Gallus gallus GNL2, Nucleolar GTP-binding protein 2 [E1BVP8]

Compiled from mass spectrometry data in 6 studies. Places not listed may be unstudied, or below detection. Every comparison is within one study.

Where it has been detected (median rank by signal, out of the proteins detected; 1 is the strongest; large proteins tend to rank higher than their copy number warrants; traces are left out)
chondrogenic micromass culture — rank 1700 of 5900 (1 study)
midbrain — rank 1800 of 5800 (1 study)
bursa of Fabricius (Gallus gallus with Reticuloendotheliosis virus) — rank 2100 of 5600 (1 study)
DT40 cells — rank 2200 of 5100 (2 studies)
embryonic fibroblasts — rank 1600 of 2300 (1 study)

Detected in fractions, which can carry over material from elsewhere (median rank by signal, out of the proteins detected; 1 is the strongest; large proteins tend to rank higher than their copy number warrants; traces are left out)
DT40 cells, chromatin — rank 1100 of 4200 (1 study)

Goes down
day 15 vs day 1 of chondrogenic culture — chondrogenic micromass cultures from chicken embryonic limb bud chondroprogenitor cells — 1.7× (n=3)
day 6 vs day 1 of chondrogenic culture — chondrogenic micromass cultures from chicken embryonic limb bud chondroprogenitor cells — 2.2× (n=3)